== SSX2 Protein SSX2 in Homo sapiens ==

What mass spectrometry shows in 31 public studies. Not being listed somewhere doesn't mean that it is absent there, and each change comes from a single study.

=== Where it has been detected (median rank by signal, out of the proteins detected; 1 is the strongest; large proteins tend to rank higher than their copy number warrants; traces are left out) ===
- K029A cells  no. 1600 of 6300 (1 study)
- 22Rv1 cells  no. 1500 of 5100 (4 studies, 950 to 2300)
- AMO-1 cells  no. 1100 of 2600 (1 study)
- SK-MEL-2 cells  no. 1900 of 6600 (1 study)
- prostate cancer cells  no. 2700 of 9600 (1 study)
- TT cells  no. 3200 of 8100 (1 study)
- K562 cells  no. 3000 of 6200 (11 studies, middle half 1600 to 3400)
- OECM-1 cells  no. 3600 of 6700 (1 study)
- testis  no. 3400 of 5700 (1 study)
- A375 cells  no. 3800 of 7100 (4 studies, 3100 to 4200)
- HCT116 cells  no. 4600 of 9000 (1 study)

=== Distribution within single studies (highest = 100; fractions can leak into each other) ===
- TT cells 100
- HuH-1 cells 100, PLC/PRF/5 cells 56, HLF cells 50
- SK-MEL-2 cells 100, K562 cells 68

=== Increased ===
- venetoclax-azacitidine resistant subline vs parental [human HL-60 acute myeloid leukemia cells]: quantified only in resistant (n=4)
- chronic BRAF-inhibitor resistant vs parental, both DMSO-treated [human K029A melanoma cells]: 43x (n=3)
- 500 nM decitabine vs untreated [human SKOV3-IP1 ovarian cancer cells]: quantified only in decitabine (n=3)

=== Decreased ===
- PeS-9 (4 µM, 48 h) vs DMSO vehicle [human 22Rv1 prostate cancer cells]: 1.5x (n=3)
- riboflavin-deficient vs 1 µM riboflavin medium, 144 h [human A375 melanoma cells]: 1.8x (n=5)
- CR-1-31-B (10 nM, 36 h) vs DMSO [human A375 melanoma cells]: 1.5x (n=4)
- BRAF-inhibitor-resistant A375R vs parental A375, both DMSO-treated [BRAF-inhibitor-resistant human A375R melanoma cells selected with PLX4032 vs human A375 melanoma cells]: quantified only in A375 DMSO (n=4)
- pitavastatin (24 h) vs DMSO, in BRAF-inhibitor resistant cells [human K029A melanoma cells]: 1.4x (n=3)
- imatinib-resistant ImR vs parental K562, both drug-free [human K562 chronic myeloid leukemia cells and their imatinib-resistant derivative ImR]: 5.7x (n=4)
- 10 nM R1881 vs ethanol vehicle [human LNCaP cells grown in charcoal-stripped serum medium]: 5x (n=3)

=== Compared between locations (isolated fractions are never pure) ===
- PC3 vs 22RV1 cells, both vehicle controls in full medium [Homo sapiens]: quantified only in 22RV1 control (n=2)